# Mus musculus Cyfip2 (Cytoplasmic FMR1-interacting protein 2)

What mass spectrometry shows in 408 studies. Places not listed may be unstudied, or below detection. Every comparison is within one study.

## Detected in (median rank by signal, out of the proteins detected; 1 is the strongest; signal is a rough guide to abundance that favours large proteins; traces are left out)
* medial prefrontal cortex | #100 of 2400 (1 study)
* hippocampal graft (Homo sapiens with Mus musculus) | #250 of 7600 (1 study)
* hippocampal slice culture | #130 of 1800 (1 study)
* lens fiber cells | #160 of 2300 (1 study)
* hippocampal neurons | #300 of 8000 (1 study)
* midbrain | #250 of 5100 (1 study)
* splenic CD4+ T cells | #140 of 1700 (1 study)
* thalamus | #270 of 5200 (2 studies, 160 to 380)
* ventral tegmental area | #230 of 3200 (1 study)
* dentate gyrus | #280 of 4700 (1 study)
* prefrontal cortex | #310 of 5600 (4 studies, 130 to 1500)
* activated CD4+ T cells | #290 of 4600 (2 studies, 220 to 360)
* cortex | #250 of 3400 (4 studies, 110 to 1000)
* mixed forebrain culture | #250 of 3300 (1 study)
* B cells | #340 of 6000 (3 studies, 320 to 770)
* cortico-hippocampal neurons | #280 of 3800 (1 study)
* brain | #300 of 4400 (46 studies, middle half 230 to 590)
* hippocampus | #300 of 4100 (46 studies, middle half 190 to 390)
* cerebral cortex | #320 of 4400 (16 studies, middle half 210 to 540)
* neocortex | #350 of 5100 (1 study)
* striatum | #350 of 4700 (11 studies, middle half 290 to 390)
* Th2 cells | #440 of 7200 (2 studies)
* cultured hippocampal neurons | #340 of 4400 (1 study)
* tendon | #260 of 2300 (1 study)
* induced regulatory T cells | #350 of 3800 (1 study)
* corpus callosum | #410 of 5100 (2 studies, 320 to 500)
* lung neutrophils | #370 of 4000 (2 studies, 280 to 460)
* dendritic cells | #150 of 560 (1 study)
* bone marrow neutrophils | #400 of 4000 (3 studies, 250 to 1000)
* bone marrow pro/pre-B cells | #440 of 4200 (1 study)
* spleen B cells | #530 of 5900 (2 studies, 340 to 720)
* cortical neurons (Mus musculus with West Nile virus) | #500 of 4800 (1 study)
* naive CD8+ T cells | #500 of 4700 (2 studies, 380 to 620)
* motor cortex | #340 of 2100 (1 study)
* lymph node T cells | #620 of 7000 (1 study)
* CD4+ T cells | #590 of 6100 (9 studies, middle half 540 to 980)
* γδT17 cells | #590 of 6100 (1 study)
* Th17 cells | #520 of 4600 (2 studies, 290 to 750)
* synovial fluid | #350 of 2000 (1 study)
* hippocampal CA pyramidal cell layer | #490 of 3800 (1 study)
* caudate putamen | #320 of 1500 (1 study)
* blood myeloid cells | #650 of 6000 (1 study)
* nucleus accumbens | #360 of 1700 (4 studies, 280 to 400)
* primary neurons | #630 of 5000 (2 studies, 540 to 720)
* activated B cells | #810 of 7800 (2 studies, 630 to 990)
* naive CD4+ T cells | #550 of 3500 (4 studies, 330 to 910)
* dentate gyrus granule cell layer | #600 of 3700 (1 study)
* CD8+ T cells | #830 of 6500 (13 studies, middle half 620 to 1100)
* T-cell blasts | #690 of 4100 (1 study)
* cortical neurons | #750 of 4900 (9 studies, middle half 520 to 1100)
* forebrain excitatory neurons | #730 of 4700 (1 study)
* cytotoxic T cells | #870 of 6600 (5 studies, 700 to 1200)
* ventral mesencephalon | #410 of 1500 (1 study)
* neural retina | #860 of 6200 (2 studies, 670 to 1000)
* frontal cortex | #730 of 4200 (3 studies, 280 to 1200)
* medial forebrain bundle | #430 of 1500 (1 study)
* T cells | #810 of 5100 (4 studies, 500 to 1100)
* marginal zone B cells | #810 of 4900 (1 study)
* brainstem | #810 of 5000 (2 studies, 710 to 920)
* splenic marginal zone B cells | #810 of 4900 (1 study)
* cortical cultures (Mus musculus with Human alphaherpesvirus 1) | #750 of 4100 (1 study)
* blood basophils | #720 of 3700 (1 study)
* activated splenocytes | #860 of 5000 (1 study)
* forebrain | #840 of 4700 (2 studies, 420 to 1300)
* hypothalamus | #780 of 3600 (8 studies, middle half 540 to 1000)
* natural killer cells | #890 of 4600 (2 studies, 460 to 1300)
* hematopoietic stem cells | #930 of 4900 (2 studies, 410 to 1400)
* olfactory bulb | #820 of 3600 (3 studies, 430 to 1200)
* cortical cultures | #890 of 4200 (1 study)
* spinal cord | #800 of 3300 (5 studies, 400 to 1100)
* thymus | #1200 of 7800 (3 studies, 760 to 2000)
* spleen | #1200 of 6600 (11 studies, middle half 610 to 2000)
* retina | #1000 of 4500 (12 studies, middle half 720 to 1200)
* mast cells | #1200 of 6600 (1 study)
* cerebellum | #910 of 3600 (11 studies, middle half 700 to 1500)
* colon (Mus musculus with Citrobacter rodentium) | #1000 of 4700 (1 study)
* spinal cord macrophages | #1400 of 8400 (1 study)
* Purkinje cells | #810 of 2600 (1 study)
* blood progenitor cells | #1500 of 8300 (1 study)
* preMegE bone marrow progenitors | #1100 of 4200 (1 study)
* peritoneal mast cells | #1200 of 4700 (1 study)
* quadriceps muscle | #1200 of 4000 (1 study)
* spleen T cells | #1100 of 3300 (1 study)
* Hoxb8-derived neutrophils | #1200 of 3900 (1 study)
* neuroblastoma tumor | #1800 of 8200 (2 studies, 1100 to 2500)
* activated T cells | #1000 of 2300 (1 study)
* embryo head | #1900 of 7400 (1 study)
* reticulocytes | #1100 of 2500 (1 study)
* calvaria | #1500 of 4600 (1 study)
* dorsal root ganglion | #2000 of 7900 (3 studies, 1000 to 2100)
* kidney | #1800 of 5800 (16 studies, middle half 1200 to 2900)
* pre-B cells | #1300 of 3000 (2 studies, 920 to 1700)
* peritoneal exudate cells | #1700 of 4700 (1 study)
* preCFU-E bone marrow progenitors | #1600 of 4400 (1 study)
* hematopoietic progenitor cells | #2000 of 6600 (1 study)
* inhibitory forebrain neurons | #1500 of 3800 (1 study)
* forearm bone | #2000 of 6400 (1 study)
* B16 cells | #1900 of 5600 (1 study)
* bone marrow | #1700 of 4400 (4 studies, 710 to 3000)
* MIN6 cells | #2000 of 5600 (2 studies, 1800 to 2100)
* MutuDC cells | #2100 of 6400 (1 study)
* lens | #1500 of 3100 (2 studies, 1100 to 1800)
* pelvis | #2100 of 6100 (1 study)
* IMG microglial cells | #2400 of 7700 (2 studies, 1900 to 2800)
* subcutaneous adipose tissue | #2100 of 6200 (2 studies, 790 to 3500)
* sciatic nerve | #2200 of 6700 (4 studies, 2100 to 3200)
* Hoxb8 progenitor cells | #1900 of 4800 (1 study)
* macrophages | #2100 of 5500 (2 studies, 660 to 3500)
* visceral adipose tissue | #2200 of 6300 (2 studies, 1500 to 2900)
* embryonic cerebral cortex | #2200 of 6200 (2 studies, 2100 to 2300)
* femur | #2300 of 6200 (1 study)
* full-grown oocytes | #1900 of 4200 (1 study)
* splenic red pulp macrophages | #2400 of 6400 (1 study)
* brown adipose tissue | #2300 of 5300 (2 studies, 760 to 3800)
* alveolar macrophages | #2000 of 4000 (1 study)
* podocytes | #2700 of 7400 (1 study)
* pancreas | #2700 of 7000 (3 studies, 410 to 3300)
* osteoclasts | #1900 of 3500 (1 study)
* brain endothelial cells | #2800 of 7200 (1 study)
* lineage-negative bone marrow cells | #2100 of 4000 (1 study)
* lung tumor | #2300 of 4400 (1 study)
* leukemia stem cells | #2600 of 6100 (2 studies, 1600 to 3700)
* Ba/F3 cells | #2500 of 5300 (2 studies, 1200 to 3800)
* bone marrow-derived macrophages | #2800 of 6400 (4 studies, 2600 to 3500)
* cortical GFP-negative cells | #2200 of 3900 (2 studies, 2100 to 2300)
* mini-oocytes | #2700 of 6000 (1 study)
* pancreatic islets | #3000 of 7200 (4 studies, 2300 to 3200)
* glomeruli | #3500 of 9700 (1 study)
* fetal liver HSPCs | #2200 of 3800 (1 study)
* liver | #2900 of 5900 (11 studies, middle half 2100 to 3900)
* circle of Willis | #2400 of 4000 (1 study)
* embryonic stem cells | #3100 of 6400 (5 studies, 1200 to 4800)
* glomerulus | #2500 of 4200 (1 study)
* bone marrow monocytes | #2500 of 4100 (1 study)
* cancer-associated fibroblasts | #3000 of 5500 (1 study)
* preosteoclasts | #3100 of 5600 (1 study)
* colon | #3800 of 8200 (2 studies, 2300 to 5200)
* B16-F10 cells | #3600 of 7400 (1 study)
* Hoxb8-derived macrophages | #3100 of 5100 (2 studies, 2200 to 3900)
* AML cells | #3300 of 5600 (1 study)
* immortalized bone marrow-derived macrophages | #2900 of 4400 (1 study)
* Hepa 1-6 cells | #3900 of 7800 (1 study)
* kidney tubules | #3600 of 6100 (2 studies, 3300 to 3800)
* microglia | #3800 of 6600 (6 studies, 2100 to 4300)
* cultured microglia | #3900 of 7000 (1 study)
* BV-2 cells | #3800 of 6200 (3 studies, 3400 to 5000)
* astrocytes | #3900 of 6200 (1 study)
* cortical astrocytes | #4000 of 6500 (1 study)
* bone marrow inflammatory monocytes | #4300 of 6700 (1 study)
* lung | #4800 of 7900 (7 studies, 320 to 5800)
* N9 microglia | #4300 of 6300 (1 study)
* gonadal white adipocytes | #4800 of 7600 (1 study)
* pluripotent stem cells | #4800 of 7000 (1 study)

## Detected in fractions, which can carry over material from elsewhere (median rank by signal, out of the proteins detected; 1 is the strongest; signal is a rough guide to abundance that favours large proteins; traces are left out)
* T-cell blasts, T-cell immunological synaptosomes | #59 of 3300 (1 study)
* brain, synaptic vesicles | #76 of 3100 (1 study)
* hippocampus, FACS-sorted mossy fiber synaptosomes | #81 of 2400 (1 study)
* cerebral cortex, synaptoneurosomes | #220 of 5500 (2 studies, 140 to 310)
* striatum synaptosomes, synaptosomes | #160 of 2500 (1 study)
* T-cell blasts, exosomes | #190 of 3100 (1 study)
* striatum, crude synaptosomes | #99 of 830 (1 study)
* cerebral cortex, synaptic fraction | #140 of 1700 (1 study)
* cytotoxic T cells, extracellular vesicles | #110 of 1100 (2 studies, 45 to 180)
* brain, membranes | #250 of 3700 (4 studies, 140 to 390)
* hippocampus, cytosol | #370 of 7800 (1 study)
* brain, synaptoneurosomes | #280 of 4300 (1 study)
* T cells, extracellular vesicles | #110 of 620 (1 study)
* splenic dendritic cells, plasma membrane | #170 of 1400 (1 study)
* cerebral cortex, synaptosomes | #400 of 6400 (2 studies, 380 to 420)
* cerebral cortex, cytosol | #470 of 8200 (1 study)
* bone marrow neutrophils, neutrophil extracellular traps | #370 of 4600 (1 study)
* bone marrow neutrophils, neutrophil extracellular traps (Mus musculus with SFTS virus) | #360 of 4200 (1 study)
* striatum, synaptosomes | #490 of 7800 (1 study)
* synaptosomes | #280 of 2300 (2 studies, 260 to 290)
* forebrain, integral membranes | #260 of 1900 (1 study)
* hippocampus, synaptosomes | #400 of 3900 (6 studies, 180 to 430)
* brain, extracellular vesicles | #350 of 2900 (2 studies, 300 to 400)
* cerebral cortex, synaptic membranes | #220 of 1100 (1 study)
* brain, synaptosomes | #280 of 1800 (1 study)
* striatum, extracellular vesicles | #190 of 790 (1 study)
* hippocampus, P2 membrane fraction | #430 of 2900 (1 study)
* brain, mitochondria | #440 of 2700 (2 studies, 380 to 500)
* induced regulatory T cells, cell surface | #420 of 2400 (1 study)
* cortical neuron neurites, neurites | #600 of 4500 (1 study)
* striatum, synaptic membranes | #460 of 2700 (2 studies, 380 to 540)
* spinal cord, insoluble fraction | #570 of 3800 (1 study)
* hippocampus, synaptic membranes | #500 of 2900 (1 study)
* brain, myelin | #390 of 1600 (1 study)
* prefrontal cortex, synaptic membranes | #590 of 3100 (1 study)
* neocortex, 80S ribosomes | #540 of 2200 (1 study)
* inferior colliculus, synaptosome-enriched P2 fraction | #840 of 4700 (1 study)
* cerebellum, synaptic membranes | #690 of 3000 (1 study)
* retina, membranes | #860 of 4200 (1 study)
* cortical neuron soma, soma | #1000 of 5800 (1 study)
* frontal cortex, synaptosomes | #750 of 3000 (1 study)
* bone marrow, cytoplasm | #1600 of 7300 (1 study)
* bone marrow, membranes | #1900 of 8500 (1 study)

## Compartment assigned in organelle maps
* plasma membrane (UniProt gives cytoplasm and nucleus) | E14TG2a cells

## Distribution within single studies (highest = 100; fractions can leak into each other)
* brain 100, kidney 22, liver 14
* spleen 100, thymus 97, lung 11
* cerebral cortex 100, hippocampus 99, cerebellum 45
* brain 100, kidney 29, liver 21
* brain 100, bone marrow 26, spleen 21, kidney 8, down to large intestine 3
* dorsal spinal cord 100, dorsal root ganglion 40, sciatic nerve 38, paw skin 16
* hippocampus 100, frontal cortex 98, striatum 75, septum 65, down to cerebellum 33

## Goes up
* 96 h vs 0 h, in mouse embryonic stem cell-derived gastruloids: 1.8x (n=3)
* medium from Atg7 knockout adipocytes vs medium from wild type adipocytes, both on high-fat diet, in medium conditioned for 24 h by gonadal white adipose tissue adipocytes from high-fat-diet-fed mice: 2.1x (n=4)
* day 4 neutrophils vs day 0 progenitors, control cells, in neutrophils differentiated from mouse Hoxb8 cells for 4 days vs mouse Hoxb8 cell-derived progenitors, before differentiation: 2.1x (n=3)
* 4 weeks vs 1 week of age, in kidney of C57BL/6J mice: 2.6x (n=10)
* postnatal day 1 vs embryonic day 15.5, wild type, in whole lenses of postnatal day 1 C57BL/6J mice vs whole lenses of embryonic day 15.5 C57BL/6J mice: 1.3x (n=3)
* postnatal day 30 vs postnatal day 1, wild type, in whole lenses of postnatal day 30 C57BL/6J mice vs whole lenses of postnatal day 1 C57BL/6J mice: 1.4x (n=3)
* hepatocyte Tsc1 knockout vs wild type, in livers of adult female mice after 24 h fasting: 1.3x (n=4)
* advanced NASH (fibrotic) vs normal, in liver of mice: 1.7x (n=8)
* APP NL-G-F knock-in vs wild type, 12 months old, in CD11b-positive microglia isolated from cerebrum of mice: 3.1x (n=3)
* imiquimod with vehicle gel vs vehicle gel only, in back skin of adult mice: 1.5x (n=6)
* 4 weeks vs 1 week of age, in spleen of C57BL/6J mice: 2.9x (n=10)

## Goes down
* LPS + IL-4 stimulation vs naive, in primary B cells from mouse lymph nodes, activated in culture: 1.6x (n=3)
* activated vs naive, in primary B cells from mouse lymph nodes: 1.8x (n=3)
* anti-CD40 + IL-4 (40 h) vs naive, in B cells purified from lymph nodes of adult C57BL/6 mice: 2.2x (n=3)
* anti-IgM (40 h) vs naive, in B cells purified from lymph nodes of adult C57BL/6 mice: 1.9x (n=3)
* anti-IgM + anti-CD40 (40 h) vs naive, in B cells purified from lymph nodes of adult C57BL/6 mice: 2.4x (n=3)
* anti-IgM + anti-CD40 + IL-4 (40 h) vs naive, in B cells purified from lymph nodes of adult C57BL/6 mice: 2.2x (n=3)
* anti-IgM + IL-4 (40 h) vs naive, in B cells purified from lymph nodes of adult C57BL/6 mice: 2.2x (n=3)
* leukemia with homozygous mutant IL7R vs control pro/pre-B cells, in sorted CD45-intermediate B220-intermediate IgM-negative pro- and pre-B cell precursors from bone marrow of mice: 1.5x (n=3)
* CD3/CD28 activation for 48 h vs non-stimulated, empty vector, in primary CD4+ T cells from mice transduced with an empty vector: 1.6x (n=4)
* 48 h of epiblast-like cell induction vs untreated, in mouse embryonic stem cells (E14TG2a) differentiated towards epiblast-like cells: 1.6x (n=4)
* 72 h of epiblast-like cell induction vs untreated, in mouse embryonic stem cells (E14TG2a) differentiated towards epiblast-like cells: 1.9x (n=4)
* interleukin-4 (24 h) vs untreated, in wild type cells, in immortalized adult-derived mouse microglial (IMG) cells: 1.6x (n=3)
* interleukin-4 (24 h) vs untreated, in Kdm5b knockout cells, in immortalized adult-derived mouse microglial (IMG) cells: 1.5x (n=3)
* Pam3CSK4 priming then transfected Kdo2-lipid A vs untreated, in immortalized bone-marrow-derived macrophages from mice: 1.9x (n=3)
* LPS (6 h) vs untreated, in immortalized mouse macrophages (wild type): 2.2x (n=3)
* wild-type Citrobacter rodentium infection vs uninfected, in intestinal epithelial cells isolated from the colon of mice: 1.3x (n=2)
* 4F mini-oocytes (day 21) vs in vivo fully grown oocytes, in oocyte-like cells (mini-oocytes) induced in culture from mouse embryonic stem cells vs fully grown oocytes collected from ovaries of mice: 1.7x (n=3)
* 24 h activation with anti-CD3/CD28 vs resting, young mice, in naive CD4+ T cells purified from spleens of mice: 1.6x (n=3)
* Mfn2 knockout vs control, at 8 weeks, in YFP-high sorted Purkinje neurons of mice: 2.2x (n=3)
* cligosiban vs vehicle gel, both with imiquimod, in back skin of adult mice: 1.6x (n=6)
* anti-IL-17RA antibody vs vehicle gel, both with imiquimod, in back skin of adult mice: 1.7x (n=6)

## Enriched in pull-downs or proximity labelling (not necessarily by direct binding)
* astrocyte TurboID endfoot pull-down vs tdTomato control pull-down, both PBS-injected, in streptavidin pull-downs of biotinylated proteins from isolated cortical blood vessels of adult mice with astrocyte-specific AAV expression: 2.4x (n=3)
* anti-RBM5 mouse antibody pull-down vs no-antibody control, R6/2 model, in brain tissue of wild-type and R6/2 Huntington's disease model mice, co-immunoprecipitation: quantified only in HD RBM5 mouse Ab (n=4)
* IRSp53-GFP pull-down vs GFP alone, both untreated, in anti-GFP pull-downs from mouse CAD cells: quantified only in IRSp53 untreated (n=5)
* anti-14-3-3θ pull-down vs rabbit IgG pull-down in Cre control mice, in anti-14-3-3θ pull-downs from cortex of 3-month-old mice vs rabbit IgG control pull-downs from cortex of 3-month-old mice: quantified only in Cre control (n=12)

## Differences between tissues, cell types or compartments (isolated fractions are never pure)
* isolated brain endothelial cells vs full brain tissue, in Mus musculus: 25x lower (n=4)
* cerebellum vs frontal cortex, in Mus musculus: 3x lower (n=8)
* GFP-positive interneurons vs GFP-negative cells, both sham, in Mus musculus: 1.6x higher (n=6)
* dorsal spinal cord vs dorsal root ganglia, in Mus musculus: 2.5x higher (n=6)
* kidney vs brain, in Mus musculus: 4.5x lower (n=2)
* kidney vs brain, in Mus musculus: 3.5x lower (n=2)
* kidney vs liver, ZT7, in Mus musculus nuclear extract: quantified only in Kidney ZT7 (n=3)
* kidney vs liver, ZT10, in Mus musculus nuclear extract: quantified only in Kidney ZT10 (n=3)
* liver vs brain, in Mus musculus: 7.2x lower (n=2)
* liver vs brain, in Mus musculus: 4.9x lower (n=2)
* sorted mast cells vs total peritoneal exudate cells, in Mus musculus: 1.5x higher (n=6)
* preCFU-E vs preMegE, both wild type, in Mus musculus: 1.8x lower (n=3)
* TIS vs parental cell lysate, in Mus musculus T-cell blasts: 29x higher (n=3)
* exosomes vs parental cell lysate, in Mus musculus T-cell blasts: 10x higher (n=3)
* TIS vs parental cell lysate, in Mus musculus T-cell blasts: 20x higher (n=3)
* exosomes vs parental cell lysate, in Mus musculus T-cell blasts: 13x higher (n=3)